Title: ANXA7, Annexin, Gallus gallus

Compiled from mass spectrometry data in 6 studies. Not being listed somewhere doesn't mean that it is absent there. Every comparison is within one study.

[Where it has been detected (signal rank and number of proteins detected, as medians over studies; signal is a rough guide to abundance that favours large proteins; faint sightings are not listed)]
  liver: rank 1000 of 5300 (1 study)
  bursa of Fabricius (Gallus gallus with Reticuloendotheliosis virus): rank 1100 of 5600 (1 study)
  embryonic fibroblasts: rank 1100 of 2300 (1 study)
  brain: rank 2300 of 6300 (1 study)
  chondrogenic micromass culture: rank 2900 of 5900 (1 study)

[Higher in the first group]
  chondrogenic micromass cultures from chicken embryonic limb bud chondroprogenitor cells; day 15 vs day 1 of chondrogenic culture: 2.2x (n=3)
  chondrogenic micromass cultures from chicken embryonic limb bud chondroprogenitor cells; day 6 vs day 1 of chondrogenic culture: 1.9x (n=3)

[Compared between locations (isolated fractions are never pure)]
  Gallus gallus embryo cells; migrasomes (collagen) vs cell body: 1.3x higher (n=3)